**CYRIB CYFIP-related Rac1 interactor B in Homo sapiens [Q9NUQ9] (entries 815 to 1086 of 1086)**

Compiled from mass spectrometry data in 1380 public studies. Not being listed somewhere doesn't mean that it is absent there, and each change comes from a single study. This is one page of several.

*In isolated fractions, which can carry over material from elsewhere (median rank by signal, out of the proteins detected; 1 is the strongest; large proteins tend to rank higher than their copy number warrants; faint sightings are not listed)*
brain, total lysate  rank 210 of 1100 (1 study)
white matter, extracellular vesicles  rank 400 of 3500 (1 study)
MDA-MB-231 cells, sheddome supernatant  rank 320 of 2100 (1 study)
MIA PaCa-2 cells, soluble fraction  rank 320 of 2000 (1 study)
PANC-1 cells, culture medium  rank 420 of 2800 (1 study)
THP-1 macrophages, lipid droplets  rank 310 of 1600 (1 study)
frontal cortex, aggregate-depleted supernatant  rank 310 of 1500 (1 study)
circulating angiogenic cells, culture medium  rank 260 of 1100 (1 study)
brain microvascular endothelial cells, culture medium  rank 330 of 1700 (1 study)
saliva, extracellular vesicles  rank 270 of 1100 (1 study)
MDA-MB-231 cells, extracellular vesicles  rank 280 of 1200 (3 studies, 170 to 400)
U937 cells, culture medium  rank 380 of 2100 (1 study)
bronchoalveolar lavage fluid, depleted of abundant proteins  rank 350 of 1700 (1 study)
P493-6 cells, membranes  rank 440 of 2700 (1 study)
blood, depleted of abundant proteins  rank 280 of 1100 (1 study)
MDA-MB-231 cells, cytosol  rank 560 of 4200 (1 study)
THP-1 macrophages, culture medium  rank 290 of 1100 (2 studies, 220 to 360)
leukocyte- and platelet-rich fibrin, culture medium  rank 260 of 900 (1 study)
apoptotic bodies, extracellular vesicles  rank 410 of 2200 (1 study)
cerebral cortex, synaptoneurosomes  rank 660 of 5400 (1 study)
SW480 cells, culture medium  rank 640 of 5100 (1 study)
prefrontal cortex, large extracellular vesicles  rank 290 of 1100 (1 study)
myotubes, culture medium  rank 460 of 2500 (1 study)
HEK293F cells, cytoplasm  rank 710 of 5700 (1 study)
CD4+ T cells, extracellular vesicles  rank 300 of 1000 (1 study)
ascites, extracellular vesicles  rank 520 of 2900 (1 study)
JEG-3 cells, extracellular vesicles  rank 400 of 1600 (1 study)
U2OS cells, mitochondrial membranes  rank 590 of 3600 (1 study)
brain white matter, myelin  rank 670 of 4600 (1 study)
A549 cells, late endosomes (Homo sapiens with Influenza A virus)  rank 840 of 7200 (1 study)
H522 cells, culture medium  rank 360 of 1300 (1 study)
U2OS cells, mitochondria-enriched membranes  rank 660 of 3900 (1 study)
fibroblasts, culture medium  rank 390 of 1300 (1 study)
BEAS-2B cells, cytoplasm  rank 660 of 3800 (1 study)
glioblastoma cells, culture medium  rank 520 of 2300 (2 studies, 440 to 590)
MDA-MB-231 cells, culture medium  rank 590 of 2800 (2 studies, 590 to 600)
A549 cells, early endosomes (Homo sapiens with Influenza A virus)  rank 1000 of 7400 (1 study)
HEK293F cells, cytosol  rank 640 of 2900 (1 study)
KG-1a cells, SMA-resistant membranes  rank 610 of 2700 (1 study)
SK-N-BE(2)-C cells, plasma membrane  rank 840 of 4900 (1 study)
HCT116 cells, nucleus  rank 820 of 4700 (1 study)
MCF10A cells, extracellular vesicles  rank 550 of 2100 (1 study)
Ewing sarcoma xenograft tumors, plasma membrane (Homo sapiens with Mus musculus)  rank 520 of 1800 (1 study)
NBL-S cells, plasma membrane  rank 850 of 4800 (1 study)
PC-3 cells, extracellular vesicles  rank 600 of 2300 (2 studies, 270 to 920)
pancreatic cancer cell lines, culture medium  rank 810 of 4100 (1 study)
MDA-MB-231 cells, membranes  rank 830 of 4300 (1 study)
HPDE cells, culture medium  rank 560 of 2000 (1 study)
lung, soluble fraction  rank 610 of 2300 (1 study)
spinal cord, synaptoneurosomes  rank 970 of 5500 (1 study)
SU-DHL-5 cells, chromatin  rank 760 of 3400 (1 study)
HCT116 cells, cytoplasm  rank 720 of 3000 (2 studies, 570 to 880)
NCI-H358 cells in decellularized lung scaffold, extracellular matrix extract (Homo sapiens with Rattus norvegicus)  rank 720 of 3000 (1 study)
iPSC-derived astrocytes, extracellular vesicles  rank 820 of 3600 (1 study)
iPSC-derived astrocytes, culture medium  rank 780 of 3100 (1 study)
angular gyrus, Sarkosyl-soluble fraction  rank 910 of 4000 (1 study)
iPSC-derived astrocytes, extracellular vesicles (Homo sapiens with JC polyomavirus)  rank 860 of 3600 (1 study)
pancreatic ductal adenocarcinoma cells, secretome  rank 810 of 3100 (1 study)
HCT116 cells, culture medium  rank 740 of 2500 (1 study)
LAPC-4 cells, extracellular vesicles  rank 1100 of 5600 (1 study)
HCT116 cells, membranes  rank 930 of 3800 (1 study)
HUVEC, culture medium  rank 840 of 3100 (1 study)
HEK293T cells, extracellular vesicles  rank 980 of 4200 (1 study)
colorectal cancer cell lines, culture medium  rank 980 of 4100 (1 study)
HBEC34-KT cells, culture medium  rank 1100 of 5000 (1 study)
lung cancer cell lines, culture medium  rank 1000 of 4100 (1 study)
NB-EBC1 cells, plasma membrane  rank 1100 of 5000 (1 study)
fibroblasts, organelles (Homo sapiens with Murine respirovirus)  rank 1300 of 6700 (1 study)
cancer-associated fibroblasts, culture medium  rank 1000 of 4100 (1 study)
amniotic fluid, extracellular vesicles  rank 1100 of 4100 (2 studies, 770 to 1400)
neuroblastoma xenograft, plasma membrane  rank 1100 of 4300 (1 study)
fibroblasts, organelles  rank 1400 of 6700 (1 study)
HEK293 cells, soluble fraction  rank 1200 of 4200 (1 study)
BLaER1 cells, chromatin  rank 1300 of 4800 (1 study)
metastatic melanoma tissue, extracellular vesicles  rank 1500 of 6000 (1 study)
IMR-90 cells, soluble fraction  rank 1700 of 7100 (1 study)
K562 cells, NP-40-soluble fraction  rank 1500 of 5400 (1 study)
glioblastoma cells, mitochondria-associated membranes  rank 1900 of 7500 (1 study)
angular gyrus, sarkosyl-insoluble fraction  rank 1900 of 7500 (1 study)

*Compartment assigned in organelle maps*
cytosol (UniProt gives membrane and mitochondrion)  U2OS cells, Flp-In 293 cells, HEK293 cells, SGBS adipocytes, SGBS preadipocytes, THP-1 cells, HaCaT cells, iPSC-CMs, CFBE41o- cells, A549 cells

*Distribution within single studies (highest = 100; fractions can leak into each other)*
haematopoietic and lymphoid cancer cell lines 100, kidney cancer cell lines 70, pleura cancer cell lines 64, skin cancer cell lines 64, down to central nervous system cancer cell lines 34
hCMEC/D3 cells plasma membrane 100, HBMEC/ciB cells plasma membrane 74, hCMEC/D3 cells crude membranes 62, HBMEC/ciB cells crude membranes 42
HCC1937 cells 100, HCC1569 cells 95, HCC70 cells 85, BT-549 cells 72, down to LCC2 cells 50
HCC1937 cells 100, SUM185PE cells 94, BT-549 cells 79, HCC1599 cells 71, down to MDA-MB-453 cells 47
Kupffer cells 100, liver sinusoidal endothelial cells 18, hepatocytes 15, hepatic stellate cells 15
embryoid bodies 100, induced pluripotent stem cells 86, foreskin fibroblasts 51
HT-29 cells 100, RKO cells 90, induced pluripotent stem cells 42
SKM-1 cells 100, MOLM-13 cells 61, MV4-11 cells 45, EOL-1 cells 44, down to NB4 cells 11
SH-4 cells 100, SK-MEL-1 cells 70, A375 cells 52, G-361 cells 38, down to RPMI-7951 cells 20
TALL-104 cells 100, MN-60 cells 95, MOLT-3 cells 87, ALL-SIL cells 69, down to SUP-B15 cells 34
TT cells 100, COR-L24 cells 61, SU.86.86 cells 20, KYSE-270 cells 19
HFE cells 100, NUGC cells 91, MKN cells 45
fractions of trophectoderm stem cells: extracellular vesicles 100, whole 33
CAL-33 cells 100, Jurkat cells 83, SK-N-AS cells 62, HEK293T cells 32
U2OS cells 100, HCT116 cells 80, HEK293T cells 46, RPE1 cells 40
SNU-182 cells 100, PH5CH hepatocytes 87, Hep3B cells 65, HuH-6 cells 49, down to HLF cells 23
A431 cells 100, MCF7 cells 75, Jurkat cells 74, K562 cells 67, down to BLM cells 28
AsPC-1 cells 100, Panc 10.05 cells 73, HPAC cells 68, PANC-1 cells 64, down to MIA PaCa-2 cells 32
Jurkat cells 100, RKO cells 57, A549 cells 49, HepG2 cells 34, down to LNCaP cells 8
PH5CM-LTb1 cells 100, SNU-182 cells 86, PH5CH-LTm cells 84, PH5CH cells 74, down to HLF cells 19
PANC-1 cells 100, PANC-1 and stellate cell co-culture 92
KURAMOCHI cells 100, IGROV1 cells 65, JHOC-5 cells 38, SK-OV-3 cells 29, down to NIH:OVCAR-3 cells 20
gastric tumor tissue immune cells 100, gastric tumor tissue 54, gastric tumor stroma 40
fractions of neural stem cells: whole 100, cytosol 98, nucleus 45
NOMO-1 cells 100, K562 cells 47, MOLM-16 cells 24
fractions of HEK293T cells: whole 100, microsomes 74, REEP5-positive ER membrane vesicles 34

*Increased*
BRAF-inhibitor-resistant human A375R melanoma cells selected with PLX4032 vs human A375 melanoma cells; BRAF-inhibitor-resistant A375R vs parental A375, both DMSO-treated: 1.8x (n=4)
human A549 lung carcinoma cells; PRDX6 knockdown vs control siRNA: 2.3x (n=3)
human A549 lung carcinoma cells; PRDX6 knockdown vs control siRNA, both with 4 Gy ionizing radiation: 2.6x (n=3)
human ASC/TERT1 adipose-derived mesenchymal stem cells carrying an empty vector; osteogenic induction for 14 days vs growth medium (day 0), mock control cells: 1.8x (n=3)
chromatin fraction of human BLaER1 cells; 24 h after induction vs uninduced, both DMSO vehicle: 1.6x (n=3)
large extracellular vesicles isolated from blood plasma of healthy adults; 7 days storage vs immediate processing, citrate tube: 8.5x (n=3)
high-abundance-protein-depleted serum from adult humans; COVID-19 patients vs healthy controls: 1.4x (n=7)
surgically resected breast tissue from patients with triple-negative breast cancer; triple-negative breast tumor vs matched adjacent non-tumor tissue: 1.7x (n=9)
human Calu-3 cells; SARS-CoV-2 infection (24 h) vs mock: 1.9x (n=3)
engineered cardiac microtissues from human embryonic stem cell-derived cardiomyocytes and fibroblasts; hESC-macrophage engraftment vs no macrophages, day 3: 2.5x (n=7)
engineered cardiac microtissues from human embryonic stem cell-derived cardiomyocytes and fibroblasts; hESC-macrophage engraftment vs no macrophages, day 14: 1.5x (n=9)
chronically stimulated human primary CD8+ T cells expanded in culture; TWS119 (7 µmol/L) vs DMSO: 1.7x (n=3)
human cerebral organoids derived from stem cells; day 43 vs day 0 of differentiation: 1.4x (n=4)
human cerebral organoids derived from stem cells; day 70 vs day 0 of differentiation: 1.9x (n=4)
human cerebral organoids derived from stem cells; day 120 vs day 0 of differentiation: 1.8x (n=4)
formalin-fixed paraffin-embedded tissue from colorectal cancer patients; primary colorectal cancer tumour vs normal colon tissue: 1.5x (n=16)
colon mucosa from surgical resections of humans; inflamed Crohn's disease vs non-IBD control: 1.9x (n=8)
colorectal adenocarcinoma tissue of colorectal cancer patients vs colonic mucosa of colorectal cancer patients; colorectal adenocarcinoma vs matched benign colonic mucosa: 1.7x (n=15)
10-week cortical organoids differentiated from human induced pluripotent stem cells vs human induced pluripotent stem cells (UCLiOO017-A-1 line); cortical organoids (IDMA medium) vs undifferentiated iPSCs: 4.5x (n=3)
10-week cortical organoids differentiated from human induced pluripotent stem cells vs human induced pluripotent stem cells (UCLiOO017-A-1 line); cortical organoids (BrainPhys medium) vs undifferentiated iPSCs: 5.9x (n=3)
adipocytes differentiated in culture from stromal vascular fraction cells of human subcutaneous adipose tissue; rosiglitazone vs solvent control: 1.9x (n=7)
embryoid bodies differentiated from human HS980 embryonic stem cells vs human HS980 embryonic stem cells; embryoid body differentiation vs undifferentiated stem cells: 1.5x (n=3)
esophageal biopsies from people; active eosinophilic esophagitis vs controls without active disease: 1.8x (n=15)
laser-microdissected epithelial cells from human fallopian tube lesions and high-grade serous carcinoma; invasive carcinoma vs FOXJ1-negative epithelium: 1.8x (n=6)
human HCT116 colorectal cancer cells; CSC-enriched spheroids in serum-free 3D culture vs adherent parental cells in serum-containing medium: 1.5x (n=3)
human HEK293T cells; cysteine-free medium vs complete medium (24 h): 1.5x (n=4)
human HEK293T cells; MG132 vs DMSO in cysteine-free medium: 2.2x (n=4)
human HEK293T cells; MLN4924 vs DMSO in cysteine-free medium: 1.8x (n=4)
hepatic progenitor cells (day 9 of differentiation) derived from human embryonic stem cells; HNF4A DNA-binding domain deletion vs wild type, at day 9: 1.5x (n=4)
immature hepatocytes (day 16 of differentiation) derived from human embryonic stem cells; HNF4A DNA-binding domain deletion vs wild type, at day 16: 1.7x (n=4)
human HL-60 cells; ATRA (10 µM, 72 h) vs no ATRA, wild type: 2.7x (n=2)
human IMR-32 neuroblastoma cells stably transduced with shRNA lentivirus; PHLDA1 silencing vs control shRNA: 1.6x (n=5)
human hiPSC-derived Ngn2-induced neurons vs human hiPSCs; Ngn2-induced neurons (18 days) vs hiPSCs: 1.9x (n=2)
H9 human embryonic stem cells differentiating into induced neurons by NGN2 induction; day 2 vs day 0 of neuronal differentiation: 1.7x (n=2)
H9 human embryonic stem cells differentiating into induced neurons by NGN2 induction; day 4 vs day 0 of neuronal differentiation: 2x (n=2)
H9 human embryonic stem cells differentiating into induced neurons by NGN2 induction; day 6 vs day 0 of neuronal differentiation: 2.1x (n=2)
H9 human embryonic stem cells differentiating into induced neurons by NGN2 induction; day 8 vs day 0 of neuronal differentiation: 1.7x (n=2); this study has 2 more such comparisons
human iPSC-derived NGN2-induced glial-free excitatory neurons (igNeurons) differentiated from iPSCs; 9 days of differentiation vs undifferentiated iPSCs: 2.6x (n=3)
human iPSC-derived NGN2-induced glial-free excitatory neurons (igNeurons) differentiated from iPSCs; day 40 neurons vs undifferentiated iPSCs: 3x (n=3)
human iPSC-derived cells carrying doxycycline-inducible NGN2, cultured feeder-free; day 14 of neuronal induction vs undifferentiated iPSCs: 1.5x (n=3)
human induced pluripotent stem cells 201B7 vs human dermal fibroblasts HDF1388 in culture; iPSC 201B7 vs parental dermal fibroblasts: 1.5x (n=3)
infrarenal abdominal aorta tissue from human adults; aneurysm tissue without thrombus vs control aorta: 2x (n=5)
human iPSC-derived endothelial cells vs human induced pluripotent stem cells; iPSC-derived endothelial cells (day 21) vs undifferentiated iPSCs: 1.8x (n=3)
human induced pluripotent stem cells differentiated into keratinocytes in culture; day 17 of differentiation vs day 0: 2x (n=5)
human KOLF2.1J iPSCs differentiated into neurons in culture; day 3 of neuronal differentiation vs undifferentiated iPSCs: 1.7x (n=5)
human KOLF2.1J iPSCs differentiated into neurons in culture; day 7 of neuronal differentiation vs undifferentiated iPSCs: 1.8x (n=5)
human KOLF2.1J iPSCs differentiated into neurons in culture; day 10 of neuronal differentiation vs undifferentiated iPSCs: 2.7x (n=5)
human KOLF2.1J iPSCs differentiated into neurons in culture; day 14 of neuronal differentiation vs undifferentiated iPSCs: 3.3x (n=5); this study has 2 more such comparisons
lysosomes isolated by Lyso-IP from human K562 CRISPRi cells (total lysosomal extract); MYLIP knockdown vs non-targeting control: 1.4x (n=3)
human imatinib-resistant ImR K562 cells transduced with shRNA; LIN28A shRNA knockdown vs scrambled shRNA: 1.3x (n=3)
formalin-fixed paraffin-embedded kidney transplant biopsies from patients; polyomavirus BK nephropathy vs stable graft function control: quantified only in BK nephropathy (n=5, technical repeats)
immortalized human KM155C25 skeletal muscle satellite cells; differentiation day 1 (24 h) vs proliferating myoblasts (day -1): 1.5x (n=3)
immortalized human KM155C25 skeletal muscle satellite cells; differentiation day 2 (48 h) vs proliferating myoblasts (day -1): 2x (n=3)
immortalized human KM155C25 skeletal muscle satellite cells; differentiation day 3 (72 h) vs proliferating myoblasts (day -1): 2.5x (n=3)
immortalized human KM155C25 skeletal muscle satellite cells; differentiation day 4 (96 h) vs proliferating myoblasts (day -1): 2.6x (n=3)
liver tissue from patients with hepatocellular carcinoma; hepatocellular carcinoma tumor vs adjacent non-tumor tissue: 1.6x (n=124)
formalin-fixed paraffin-embedded liver tissue from patients with hepatocellular carcinoma; lymphocyte-rich hepatocellular carcinoma vs adjacent normal tissue: 2.8x (n=13)
RIPA-soluble protein fraction of human liver tissue; alcohol-related cirrhosis vs healthy liver: 1.6x (n=11)
liver tissue of adults; autoimmune hepatitis vs metabolic dysfunction-associated steatotic liver disease: 1.5x (n=15)
human LUHMES cells differentiated towards neurons in culture; day 15 of differentiation vs day 0, wild type: 1.9x (n=3)
membrane proteins from human lung adenocarcinoma cell lines; CL1-5 cell line vs CL1-0 cell line: 2.4x (n=3)
human MDA-MB-435 cells; CPYPP (10 µM, 24 h) vs untreated: 1.7x (n=2)
extracellular vesicles secreted by human MOLM-14 acute myeloid leukemia cells; 100 nM crenolanib vs DMSO control: 1.4x (n=3)
extracellular vesicles secreted by human MOLM-14 acute myeloid leukemia cells; 10 nM crenolanib plus 50 nM HPI-1 vs DMSO control: 1.4x (n=3)
primary human myotubes differentiated in culture from skeletal muscle myoblasts in serum-free medium; IGF1 supplementation vs none, day 3 of differentiation: 1.5x (n=4)
primary human myotubes differentiated in culture from skeletal muscle myoblasts in serum-free medium; IGF1 supplementation vs none, day 8 of differentiation: 1.5x (n=4)
primary human myotubes differentiated in culture from skeletal muscle myoblasts in serum-free medium; IGF1 supplementation vs none, day 9 of differentiation: 1.6x (n=4)
primary human myotubes differentiated in culture from skeletal muscle myoblasts in serum-free medium; IGF1 supplementation vs none, day 10 of differentiation: 1.7x (n=4); this study has 2 more such comparisons
neural progenitor cells differentiated from human induced pluripotent stem cells vs human induced pluripotent stem cells; neural progenitor cells vs pluripotent stem cells: 2.6x (n=6)
3D neural stem cell spheroids derived from human SBAD2 iPSCs by neural induction vs human SBAD2 induced pluripotent stem cells; day 21 neural stem cells vs day 0 iPSCs: 1.8x (n=5)
formalin-fixed paraffin-embedded pancreas tissue from people; acinar cell carcinoma vs normal: 1.7x (n=9)
formalin-fixed paraffin-embedded pancreas tissue from people; pancreatoblastoma vs normal: 2.3x (n=9)
formalin-fixed paraffin-embedded pancreas tissue from people; pancreatic ductal adenocarcinoma vs normal: 2.5x (n=9)
human RD embryonal rhabdomyosarcoma cells; STAU1 knockdown vs control: 2.9x (n=3)
human ReNcell neural stem cells differentiated into neurons; day 18 vs day 0 of neuronal induction, 2D culture: 1.5x (n=2)
human SH-SY5Y neuroblastoma cells; differentiated vs undifferentiated, wild type: 1.6x (n=3)
human SH-SY5Y neuroblastoma cells; retinoic acid in 10% FBS for 6 days vs undifferentiated: 1.5x (n=3)
human SH-SY5Y neuroblastoma cells; retinoic acid then retinoic acid plus TPA in 10% FBS for 6 days vs undifferentiated: 1.6x (n=3)
human SH-SY5Y neuroblastoma cells; retinoic acid in 3% FBS for 6 days vs undifferentiated: 1.7x (n=3)
skin biopsies of human volunteers; skin incision vs contralateral non-incised skin: 1.8x (n=21)
human pluripotent stem cells differentiating into cerebral organoids; 4 days vs 0 min of differentiation: 1.5x (n=4)
human pluripotent stem cells differentiating into cerebral organoids; 8 days vs 0 min of differentiation: 1.4x (n=4)
human SW620 colorectal adenocarcinoma cells vs human SW480 colorectal adenocarcinoma cells; SW620 vs SW480 cells: 1.5x (n=3)
chromatin fraction of human U2OS cells; H2O2 (60 min) vs untreated: 1.7x (n=4)

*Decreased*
human 22Rv1 prostate cancer cells vs human RWPE-1 benign prostate epithelial cells; 22Rv1 prostate cancer cells vs benign RWPE-1 cells, both in MEM: 1.9x (n=3)
human A375 melanoma cells; CR-1-31-B (10 nM, 36 h) vs DMSO: 1.6x (n=4)
primary B cells isolated from human peripheral blood and cultured; EBV infection (4 days) vs uninfected: 1.5x (n=3)
primary B cells isolated from human peripheral blood and cultured; EBV infection (7 days) vs uninfected: 1.6x (n=3)
primary B cells isolated from human peripheral blood and cultured; EBV infection (14 days) vs uninfected: 1.7x (n=3)
primary B cells isolated from human peripheral blood and cultured; EBV infection (28 days) vs uninfected: 2.3x (n=3)
normal human dermal fibroblasts cultured in vitro; conversion into adipocyte-like cells vs non-converted fibroblasts: 2x (n=6)
human neocortex-derived neuroepithelial stem cell cultures; 90 days of differentiation vs undifferentiated stem cells: 2.3x (n=3)
human HCC827 lung adenocarcinoma cells; gefitinib-resistant HCC827/GR vs parental HCC827: 2x (n=3)
human HEK293T cells; miR-34a vs negative control siRNA: 1.3x (n=5)
human HEK293T cells; abasic-modified miR-34a vs negative control siRNA: 1.4x (n=5)
human hematopoietic stem cells cultured ex vivo; day 11 vs day 7 of culture: 1.9x (n=4)
human HT-29 colorectal adenocarcinoma cells; 50 µM mitragynine (24 h) vs DMSO vehicle: 1.5x (n=5)
human iPSC-derived (KOLF2.1J) neurons differentiated for 21 days; HSV-1 (MOI 1, 5 days) vs mock infection: 1.6x (n=3)
human Ff-I01 iPSCs differentiated into hepatocyte-like cells in 2D culture; day 7 of differentiation vs day 0 iPSCs: 2.1x (n=3)
human Ff-I01 iPSCs differentiated into hepatocyte-like cells in 2D culture; day 9 of differentiation vs day 0 iPSCs: 1.9x (n=3)
human Ff-I01 iPSCs differentiated into hepatocyte-like cells in 2D culture; day 11 of differentiation vs day 0 iPSCs: 1.9x (n=3)
human Ff-I01 iPSCs differentiated into hepatocyte-like cells in 2D culture; day 13 of differentiation vs day 0 iPSCs: 1.8x (n=3); this study has 2 more such comparisons
human K029A melanoma cells; chronic BRAF-inhibitor resistant vs parental, both DMSO-treated: 1.4x (n=3)
human K562 chronic myeloid leukemia cells and their imatinib-resistant derivative ImR; imatinib-resistant ImR vs parental K562, both drug-free: 1.7x (n=4)
human LNCaP prostate cancer cells vs human RWPE-1 benign prostate epithelial cells; LNCaP prostate cancer cells vs benign RWPE-1 cells, both in MEM: 3.3x (n=3)
human PC-3 prostate cancer cells; long-term zinc treatment vs untreated: 1.6x (n=3)
right ventricular myocardium of human hearts; HFrEF with right ventricular dysfunction vs non-failing donor hearts: 1.5x (n=10)
saliva of adults with stage III grade C periodontitis; 6 months after non-surgical periodontal treatment vs before treatment: 1.8x (n=10)
membrane protein fraction (Triton X-114 detergent phase) of human SHEP21N neuroblastoma cells; 50 nM IMP1088 for 18 h vs DMSO: 2x (n=3)
in vitro stimulated primary human T cells; chronic vs acute stimulation at day 8: 1.7x (n=3)
PMA-differentiated human THP-1 macrophages; MVA infection with cytosine arabinoside (12 h) vs mock-infected (12 h): 1.4x (n=2)

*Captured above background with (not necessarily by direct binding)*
streptavidin pull-downs of biotinylated proteins from human HEK293T cells; split TurboID tau repeat domain proximity labeling vs mock transfection: 2.3x (n=6)
anti-FLAG pull-downs from human HEK293T cells; NUDT5 Y74F-3xFlag pull-down vs untagged control pull-down: 3.9x (n=3, technical repeats)
streptavidin pull-downs of biotinylated proteins from human Jurkat T cells; Kv1.3-TurboID fusion pull-down vs non-TurboID control pull-down: 5.7x (n=3)
anti-FLAG pull-downs from human MDA-MB-231 cells; Flag-UBL3 pull-down vs Flag-UBL3 C113/114A mutant pull-down: quantified only in Flag-UBL3 (n=3)
anti-galectin-9 immunoprecipitates from human monocyte-derived dendritic cells vs anti-IgG isotype control immunoprecipitates from human monocyte-derived dendritic cells; galectin-9 IP vs isotype IgG IP: quantified only in Gal9 IP (n=3)
streptavidin pull-downs from a human pancreatic cell line (KP4, Suit-2 or h6c7) expressing BirA* constructs; BirA*-KRasG12V pull-down vs BirA* alone, cells on plastic dishes: 3.3x (n=3)
biotin-azide Neutravidin pull-downs of photo-crosslinked probe-labelled proteins from human SJSA-1 cells; OB-b3 probe (1 µM) vs null probe (20 µM): quantified only in OB-b3 probe (n=4)
biotin-azide Neutravidin pull-downs of photo-crosslinked probe-labelled proteins from human SJSA-1 cells; OP-1 probe (10 µM) vs null probe (20 µM): quantified only in OP-1 probe (n=4)

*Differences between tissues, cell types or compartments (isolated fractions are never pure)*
Homo sapiens; primary adipocytes vs stromal vascular fraction: 1.5x higher (n=7)
extracellular vesicles isolated by density gradient from postmortem brain tissue of individuals with Alzheimer's disease; density fraction 4 (endo-lysosomal-enriched EVs) vs fraction 1 (plasma membrane-enriched EVs): 2.2x lower (n=8)
extracellular vesicles isolated by density gradient from postmortem brain tissue of individuals with Alzheimer's disease; density fraction 7 (mitochondria-enriched EVs) vs fraction 4 (endo-lysosomal-enriched EVs): 1.7x lower (n=8)
extracellular vesicles isolated by density gradient from postmortem brain tissue of individuals with Alzheimer's disease; density fraction 8 vs fraction 1: 3.6x lower (n=5)
archival FFPE triple-negative breast cancer tissue, laser-microdissected cellular neighborhoods; immune-enriched vs tumor-enriched cellular neighborhood: 2x higher (n=4)
Homo sapiens; cancer-associated fibroblasts vs cancer cell lines: 3.3x lower (n=3)
small extracellular vesicles from human cardiac progenitor cell cultures, SEC-separated; P1 vs P2 subpopulation: 2.7x higher (n=4)
Homo sapiens CD4+ T cells; nucleus vs cytosol, resting cells: 4x lower (n=3)
Homo sapiens CD4+ T cells; membrane/organelle fraction vs cytosol, resting cells: 2.7x lower (n=3)
cortical brain tissue of healthy adult humans; isolated cerebral vessels vs bulk cortical tissue: 3.8x lower (n=4)
conditioned medium of human DiFi colorectal cancer cells grown in a 3D hollow-fiber bioreactor; non-vesicular fraction vs small EVs: quantified only in Small EVs (n=4)
laser-microdissected epithelial cells from human fallopian tube lesions and high-grade serous carcinoma; FOXJ1-positive vs FOXJ1-negative epithelium: 2.3x lower (n=25)
Homo sapiens; fibroblasts vs embryonic stem cells: 2.4x lower (n=3)
laser-capture microdissected formalin-fixed lung tissue from humans; fibroblastic foci vs IPF alveoli: 1.5x lower (n=12)
Homo sapiens; fibroblasts vs iPSCs: 1.7x lower (n=3)
Homo sapiens HBMEC/ciB cells; plasma membrane vs crude membrane in HBMEC/ciB cells: 1.7x higher (n=3)
Homo sapiens hCMEC/D3 cells; plasma membrane vs crude membrane in hCMEC/D3 cells: 1.5x higher (n=3)
Homo sapiens HEK293F cells; nuclear fraction vs cytoplasmic fraction: 8.8x lower (n=4)
human HEK293T cells expressing cleavable epitope-tagged REEP5; microsomes vs cell lysate: 1.3x lower (n=3)
Homo sapiens; HepG2 cells vs PH5CH hepatocytes: 2.6x lower (n=3)
Homo sapiens; HLE cells vs PH5CH hepatocytes: 2.7x lower (n=3)
Homo sapiens; HT-29 cells vs iPSCs: 2.4x higher (n=3)
Homo sapiens; HUVECs vs iPSCs: 1.7x higher (n=3)
Homo sapiens iPSC-derived cortical neurons; neurites vs somata, wild-type ZNF804A: 1.9x higher (n=5)
extracellular vesicles from conditioned medium of human Jurkat cells; 100,000 g pellet vs 10,000 g pellet: 2.4x higher (n=3)
Homo sapiens; KURAMOCHI vs OVSAHO cells: 3.4x higher (n=6)
Homo sapiens; KURAMOCHI vs NIHOVCAR3 cells: 4.8x higher (n=6)
Homo sapiens; KURAMOCHI vs CAOV3 cells: 3.5x higher (n=6)
Homo sapiens; low-density vs normal-density neutrophils, both from G-CSF-treated donors: 2.1x lower (n=6)
Homo sapiens; low-density vs normal-density neutrophils, both after surgery: 4x lower (n=4)
Homo sapiens; MCF-7 vs HEK293 cells: 1.7x higher (n=3)
Homo sapiens; monocytes vs CD8+ T cells: 1.5x higher (n=4)
human neural stem cells; nucleus vs whole cell input: 1.9x lower (n=4)
human neural stem cells; nucleus vs cytosol: 2x lower (n=4)
Homo sapiens; hSYN1::dTomato+ neurons vs SOX2::EGFP+ progenitors at day 60: 1.5x higher (n=3)
Homo sapiens; hSYN1::dTomato+ neurons vs SOX2::EGFP+ progenitors at day 90: 1.5x higher (n=3)
Homo sapiens; hSYN1::dTomato+ neurons vs SOX2::EGFP+ progenitors at day 120: 1.5x higher (n=3)
Homo sapiens; PC3 vs 22RV1 cells, both vehicle controls in full medium: 2x higher (n=2)
Homo sapiens; RKO cells vs iPSCs: 2.2x higher (n=3)
human SW480 colorectal cancer cells; small extracellular vesicles vs cell lysate: 5.7x higher (n=3)
human SW480 colorectal cancer cells; large extracellular vesicles vs cell lysate: 5.3x higher (n=3)
human SW480 colorectal cancer cells; small membrane-bound remnants vs cell lysate: 1.6x higher (n=3)
human SW620 colorectal cancer cells; small extracellular vesicles vs cell lysate: 4.5x higher (n=3)
human SW620 colorectal cancer cells; large extracellular vesicles vs cell lysate: 4.5x higher (n=3)
Homo sapiens trophectoderm stem cells; extracellular vesicles vs whole cell lysate: 3.2x higher (n=6)
Homo sapiens white matter; purified myelin vs white matter homogenate: 2.7x lower (n=2)

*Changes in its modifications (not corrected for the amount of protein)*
K308 acetylation (Q9NUQ9): human HAP1 cells; HDAC3 knockout with catalytically inactive HDAC3 vs wild type: 1.5x lower (n=3)